## Vrk3, Serine/threonine-protein kinase VRK3, Mus musculus

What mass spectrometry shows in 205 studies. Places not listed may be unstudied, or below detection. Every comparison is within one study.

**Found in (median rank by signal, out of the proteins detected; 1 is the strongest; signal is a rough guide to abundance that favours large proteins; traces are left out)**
naive CD4+ T cells: no. 530 of 3800 (3 studies, 460 to 1300)
spleen B cells: no. 1300 of 5900 (2 studies, 1200 to 1300)
T cells: no. 1200 of 5100 (4 studies, 940 to 3200)
naive CD8+ T cells: no. 1200 of 4700 (2 studies, 1100 to 1300)
marginal zone B cells: no. 1300 of 4900 (1 study)
splenic marginal zone B cells: no. 1300 of 4900 (1 study)
CD4+ T cells: no. 1500 of 6600 (8 studies, middle half 1200 to 2400)
B cells: no. 1500 of 6000 (3 studies, 930 to 3200)
round spermatids: no. 1600 of 6100 (2 studies, 1500 to 1700)
activated B cells: no. 2100 of 7800 (2 studies, 1700 to 2400)
spleen T cells: no. 1300 of 3300 (1 study)
blood myeloid cells: no. 1900 of 6000 (1 study)
astrocytes: no. 2100 of 6800 (2 studies, 2000 to 2100)
microglia: no. 2200 of 7200 (4 studies, 820 to 3300)
bone marrow neutrophils: no. 1800 of 4100 (2 studies, 1400 to 2200)
splenic CD4+ T cells: no. 1200 of 1700 (1 study)
splenic red pulp macrophages: no. 2300 of 6400 (1 study)
CGR8 cells: no. 2300 of 6000 (1 study)
activated CD4+ T cells: no. 2000 of 4600 (2 studies, 1900 to 2100)
thymus: no. 2600 of 7900 (2 studies)
blood basophils: no. 1800 of 3700 (1 study)
preMegE bone marrow progenitors: no. 1900 of 4200 (1 study)
spinal cord macrophages: no. 2700 of 8400 (1 study)
lung neutrophils: no. 1900 of 4200 (1 study)
spermatogonia: no. 2300 of 5900 (2 studies, 1400 to 3300)
alveolar type 2 cells: no. 1900 of 3700 (1 study)
intestinal organoids: no. 2300 of 5300 (2 studies, 2000 to 2600)
natural killer cells: no. 2200 of 4600 (2 studies, 1400 to 2900)
peritoneal exudate cells: no. 2300 of 4700 (1 study)
spleen: no. 3000 of 7800 (8 studies, middle half 2200 to 3500)
neural retina: no. 2700 of 6200 (2 studies, 2600 to 2700)
Ba/F3 cells: no. 2400 of 4900 (1 study)
primary myoblasts: no. 2700 of 6000 (1 study)
induced regulatory T cells: no. 2100 of 3800 (1 study)
IMG microglial cells: no. 3100 of 7700 (2 studies)
bone marrow pro/pre-B cells: no. 2300 of 4200 (1 study)
preCFU-E bone marrow progenitors: no. 2400 of 4400 (1 study)
testis: no. 3200 of 7800 (4 studies, 2000 to 6300)
retina: no. 2800 of 5800 (7 studies, 2200 to 4400)
lineage-negative bone marrow cells: no. 2400 of 4000 (1 study)
colon epithelial cells: no. 3100 of 6800 (1 study)
bone marrow monocytes: no. 2400 of 4100 (1 study)
hepatoma cells: no. 3500 of 8600 (1 study)
pelvis: no. 3000 of 6100 (1 study)
mini-oocytes: no. 3000 of 6000 (1 study)
glomeruli: no. 3800 of 9700 (1 study)
peritoneal mast cells: no. 2700 of 4700 (1 study)
forearm bone: no. 3100 of 6400 (1 study)
CD8+ T cells: no. 3200 of 6700 (11 studies, middle half 1900 to 4200)
neocortex: no. 2800 of 5100 (1 study)
blood progenitor cells: no. 3600 of 8300 (1 study)
MIN6 cells: no. 3700 of 8300 (1 study)
mIMCD3 cells: no. 3000 of 5400 (1 study)
spermatocytes: no. 3500 of 7000 (1 study)
cytotoxic T cells: no. 3500 of 6700 (4 studies, 3100 to 3800)
immortalized bone marrow-derived macrophages: no. 3400 of 6300 (1 study)
lung: no. 4000 of 8400 (5 studies, 2200 to 5800)
γδT17 cells: no. 3400 of 6100 (1 study)
AML cells: no. 3300 of 5600 (1 study)
ovary: no. 3400 of 5900 (1 study)
intestinal epithelial cells: no. 3800 of 7300 (1 study)
glomerulus: no. 3800 of 7400 (2 studies)
small intestine: no. 3500 of 6000 (2 studies, 3100 to 3800)
N9 microglia: no. 3600 of 6300 (1 study)
preosteoclasts: no. 3400 of 5600 (1 study)
activated splenocytes: no. 3200 of 5000 (1 study)
embryonic stem cells: no. 3600 of 6000 (12 studies, middle half 3000 to 4400)
femur: no. 3700 of 6200 (1 study)
brain endothelial cells: no. 3700 of 6400 (2 studies, 3700 to 3800)
hematopoietic progenitor cells: no. 3800 of 6600 (1 study)
lung tumor: no. 3500 of 5500 (1 study)
kidney: no. 3700 of 6000 (13 studies, middle half 3000 to 3900)
colon epithelium (Mus musculus with Citrobacter rodentium): no. 3800 of 6300 (1 study)
peritoneal macrophages: no. 4000 of 6800 (1 study)
colon (Mus musculus with Citrobacter rodentium): no. 3300 of 4700 (1 study)
intestine: no. 4300 of 7800 (2 studies, 4100 to 4400)
pancreatic epithelial cells: no. 3500 of 5400 (1 study)
BMA3.1A7 cells: no. 3600 of 5500 (1 study)
MutuDC cells: no. 3900 of 6400 (1 study)
heart: no. 3700 of 5800 (2 studies, 3000 to 4400)
cerebellum: no. 3600 of 5500 (1 study)
Th2 cells: no. 4100 of 7100 (1 study)
liver: no. 3900 of 6500 (20 studies, middle half 3400 to 4300)
brain: no. 4500 of 8300 (2 studies, 3700 to 5300)
pancreatic cancer cells: no. 4200 of 7100 (1 study)
bone marrow-derived macrophages: no. 4500 of 8000 (2 studies, 4400 to 4500)
Neuro-2a cells: no. 4300 of 7200 (2 studies, 3400 to 5200)
gastruloids: no. 3800 of 5500 (1 study)
muscle stem cells: no. 4200 of 6900 (1 study)
pancreatic islets: no. 4700 of 8500 (2 studies, 3800 to 5600)
lymph node T cells: no. 4400 of 7000 (1 study)
ileum: no. 4100 of 6100 (1 study)
forebrain: no. 4600 of 7600 (1 study)
pluripotent stem cells: no. 4500 of 7000 (1 study)
colon: no. 5200 of 9400 (2 studies, 3900 to 6600)
kidney glomerulus: no. 5100 of 8800 (1 study)
liver sinusoidal endothelial cells: no. 4400 of 6500 (1 study)
podocytes: no. 4700 of 7400 (1 study)
cultured microglia: no. 4700 of 7000 (1 study)
stomach: no. 5200 of 8000 (2 studies, 5100 to 5200)
pancreas: no. 5000 of 7400 (2 studies, 4500 to 5400)
posterior presomitic mesoderm: no. 5000 of 7400 (1 study)
somites: no. 5100 of 7500 (1 study)
anterior presomitic mesoderm: no. 5100 of 7500 (1 study)
BV-2 cells: no. 5400 of 8100 (1 study)

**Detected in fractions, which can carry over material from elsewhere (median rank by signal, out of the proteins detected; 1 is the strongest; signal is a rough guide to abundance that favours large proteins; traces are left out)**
pachytene/diplotene/diakinesis spermatocytes, chromatin: no. 370 of 2000 (1 study)
B16-F10 cells, protein aggregates: no. 380 of 1400 (1 study)
T-cell blasts, T-cell immunological synaptosomes: no. 650 of 3300 (1 study)
liver, pericentric heterochromatin: no. 590 of 2100 (1 study)
embryonic stem cells, chromatin: no. 1300 of 6100 (2 studies, 560 to 2100)
embryonic stem cells, nucleus: no. 1800 of 6700 (1 study)

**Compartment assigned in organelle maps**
nucleus: liver
nuclear chromatin: E14TG2a cells
chromatin: E14TG2a cells

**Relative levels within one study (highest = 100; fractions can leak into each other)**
microglia 100, cultured microglia 10, BV-2 cells 8
kidney 100, liver 84, brain 52
fractions of neural stem cells: nucleus 100, whole 12, cytosol 12

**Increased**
rapamycin vs no rapamycin, both with anti-IgM + anti-CD40 + IL-4 — primary B cells from mouse lymph nodes, activated in culture — 1.8x (n=3)
MYCi361 vs untreated, both activated — primary B cells from mouse lymph nodes — 1.5x (n=3)
quizartinib (24 h) vs untreated — mouse Ba/F3 cells expressing FLT3-ITD with the insertion in the juxtamembrane domain — 2.2x (n=4)
quizartinib (24 h) vs untreated — mouse Ba/F3 cells expressing FLT3-ITD with the insertion in the tyrosine kinase domain — 2x (n=4)
midostaurin (100 nM, 24 h) vs untreated — subcellular fractions of mouse Ba/F3 cells expressing FLT3-ITD in the juxtamembrane domain — 2.6x (n=3)
day 4 neutrophils vs day 0 progenitors, control cells — neutrophils differentiated from mouse Hoxb8 cells for 4 days vs mouse Hoxb8 cell-derived progenitors, before differentiation — 3.2x (n=3)
differentiated enterocyte-like state (Wnt inhibition with IWP-2) vs crypt-like state (Wnt stimulation with CHIR99021) — mini-gut organoids grown from mouse Lgr5+ intestinal stem cells in Matrigel — 1.9x (n=3)
differentiated (Wnt inhibition, IWP-2) vs crypt-like (Wnt stimulation, CHIR99021) — mini-gut organoids grown in Matrigel from mouse Lgr5+ intestinal stem cells — 1.9x (n=3)

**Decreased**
LPS + IL-4 stimulation vs naive — primary B cells from mouse lymph nodes, activated in culture — 3.5x (n=3)
activated vs naive — primary B cells from mouse lymph nodes — 3.4x (n=3)
LPS and IL-4 (24 h) vs naive — CD19+ B cells sorted from lymph nodes of adult C57BL/6 mice — 2.2x (n=3)
anti-CD40 (40 h) vs naive — B cells purified from lymph nodes of adult C57BL/6 mice — 2x (n=3)
anti-CD40 + IL-4 (40 h) vs naive — B cells purified from lymph nodes of adult C57BL/6 mice — 3.5x (n=3)
anti-IgM (40 h) vs naive — B cells purified from lymph nodes of adult C57BL/6 mice — 7.4x (n=3)
anti-IgM + anti-CD40 (40 h) vs naive — B cells purified from lymph nodes of adult C57BL/6 mice — 7.5x (n=3); this study has 2 more such comparisons
Compound 27 Elovl1 inhibitor (7 days) vs vehicle — membrane fraction of bone marrow cells from INR leukemic mice co-cultured with bone marrow endothelial cells — 2.1x (n=3)
CD3/CD28 activation for 24 h vs non-stimulated, empty vector — primary CD4+ T cells from mice transduced with an empty vector — 1.7x (n=4)
CD3/CD28 activation for 48 h vs non-stimulated, empty vector — primary CD4+ T cells from mice transduced with an empty vector — 2.3x (n=4)
CD3/CD28 stimulation for 48 h vs not stimulated, Foxk1 knockout — CD8+ T cells from wild-type mice — 5.4x (n=4)
CRM12 C. rodentium-attached cells (6 dpi) vs uninfected — EpCAM+ colonic epithelial cells sorted from distal colon of C57BL/6 mice — 1.3x (n=3)
cycloheximide (12 h) vs untreated (12 h) — cultured early preimplantation embryos of mice — quantified only in Control 12 h (n=2)
serum/LIF steady state vs 2iL ground state — mouse E14Tg2a embryonic stem cells — quantified only in 2iL ground state (n=3)
Ctu1 knockout vs control, both with 50 nM rapamycin — mouse EPP2 pancreatic cancer cells with doxycycline-induced Cas9 — 1.5x (n=5)
Elp3 knockout vs control, both with 50 nM rapamycin — mouse EPP2 pancreatic cancer cells with doxycycline-induced Cas9 — 1.6x (n=5)
LPS (24 h) vs untreated, in wild type cells — immortalized adult-derived mouse microglial (IMG) cells — 1.5x (n=3)
high-fat diet-induced obesity vs chow-fed control — inguinal white adipose tissue of adult male C57BL/6J mice — quantified only in chow control (n=5)
IgE and IL-4 vs untreated — cultured primary mouse mast cells — 2.1x (n=4)
IL-4 and IL-33 vs untreated — cultured primary mouse mast cells — 1.9x (n=4)
IgE, IL-4 and IL-33 vs untreated — cultured primary mouse mast cells — 2.1x (n=4)
low arginine vs normal arginine medium, both with GCN2iB — mouse MBEC4 brain microvascular endothelial cells — 1.5x (n=3)
24 h activation with anti-CD3/CD28 vs resting, young mice — naive CD4+ T cells purified from spleens of mice — 3.1x (n=3)
postnatal day 5 vs day 2 — oocytes isolated from mouse ovaries — 2.8x (n=6)
activated (CD11a-positive) vs control (CD11a-negative) CD4+ T cells, in P2rx7 knockout mice — flow-sorted splenic CD4+ T cells from Plasmodium chabaudi-infected mice at day 6 of infection — 2.3x (n=3)

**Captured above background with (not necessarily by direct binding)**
HA-IKZF1 wild-type pull-down vs control cells pull-down — anti-HA pull-downs from mouse B3 pre-B cells — quantified only in IKZF1 wild type (n=3)
anti-beta-catenin pull-down vs IgG control pull-down, in wild-type cells — BCR-ABL1 transformed mouse pre-B leukemia cells expressing Ikzf1 and Ikzf3 (non-targeting control CRISPR), anti-beta-catenin pull-downs vs BCR-ABL1 transformed mouse pre-B leukemia cells expressing Ikzf1 and Ikzf3 (non-targeting control CRISPR), anti-IgG control pull-downs — quantified only in WT beta-catenin IP (n=3)
anti-beta-catenin pull-down vs IgG control pull-down, in Ikzf1/Ikzf3 knockout cells — BCR-ABL1 transformed mouse pre-B leukemia cells with Ikzf1 and Ikzf3 dual CRISPR knockout, anti-beta-catenin pull-downs vs BCR-ABL1 transformed mouse pre-B leukemia cells with Ikzf1 and Ikzf3 dual CRISPR knockout, anti-IgG control pull-downs — quantified only in KO beta-catenin IP (n=3)
anti-beta-catenin pull-down vs control IgG — immunoprecipitates from BCR-ABL1-transformed mouse pre-B leukemia cells with inducible beta-catenin stabilization — quantified only in beta-catenin IP (n=3)

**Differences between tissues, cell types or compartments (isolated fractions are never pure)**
kidney vs brain — Mus musculus — 1.9x higher (n=2)
liver vs brain — Mus musculus — 1.6x higher (n=2)
lung vs liver, ZT7 — Mus musculus nuclear extract — 1.6x lower (n=3)
nucleus vs whole cell input — mouse neural stem cells — 8.1x higher (n=4)
nucleus vs cytosol — mouse neural stem cells — 8.1x higher (n=4)
preCFU-E vs preMegE, both wild type — Mus musculus — 1.6x lower (n=3)
outer nuclear layer vs photoreceptor segments, in control mice — Mus musculus — 15x higher (n=6)
TIS vs parental cell lysate — Mus musculus T-cell blasts — 39x higher (n=3)
exosomes vs parental cell lysate — Mus musculus T-cell blasts — 19x higher (n=3)
TIS vs parental cell lysate — Mus musculus T-cell blasts — 87x higher (n=3)
exosomes vs parental cell lysate — Mus musculus T-cell blasts — 28x higher (n=3)

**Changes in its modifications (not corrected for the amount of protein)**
S108 phosphorylation (Q8K3G5): JAK2 V617F vs wild-type JAK2, both untreated — mouse Ba/F3 pro-B cells expressing JAK2 — 3.3x lower (n=4)
S108 phosphorylation (Q8K3G5): EPO vs untreated, wild-type JAK2 — mouse Ba/F3 pro-B cells expressing JAK2 — 10x lower (n=4)
S111 phosphorylation (Q8K3G5): JAK2 V617F vs wild-type JAK2, both untreated — mouse Ba/F3 pro-B cells expressing JAK2 — 2.5x lower (n=4)
S115 phosphorylation (Q8K3G5): 30 min of epiblast-like cell induction vs untreated — mouse embryonic stem cells (E14TG2a) differentiated towards epiblast-like cells — 6.4x lower (n=4)
S115 phosphorylation (Q8K3G5): 1-NM-PP1 vs DMSO pretreatment, both with 4OHT induction — Erk1-knockout, Erk2-null mouse embryonic stem cells expressing analogue-sensitive Erk2 Q103A and inducible cRAF-ErT2 — 1.4x higher (n=3)
S55 phosphorylation (Q8K3G5): JAK2 V617F vs wild-type JAK2, both untreated — mouse Ba/F3 pro-B cells expressing JAK2 — 2.9x higher (n=4)
S55 phosphorylation (Q8K3G5): Ybx1 shRNA knockdown vs non-targeting shRNA — mouse Ba/F3 pro-B cells expressing JAK2 V617F — 1.7x higher (n=4)
S59 phosphorylation (UID124092): 1 Gy X-rays vs unirradiated, 4 h after irradiation — mouse IB10 embryonic stem cells — 1.5x higher (n=6)
S59 phosphorylation (Q8K3G5): full-length Fgfr2 overexpression vs GFP — mouse NMuMG mammary epithelial cells stably expressing the indicated construct — 1.5x lower (n=4)
T104 phosphorylation (Q8K3G5): 4OHT induction of cRAF-ErT2 (2 h) vs non-induced, both with DMSO — Erk1-knockout, Erk2-null mouse embryonic stem cells expressing analogue-sensitive Erk2 Q103A and inducible cRAF-ErT2 — 1.6x lower (n=3)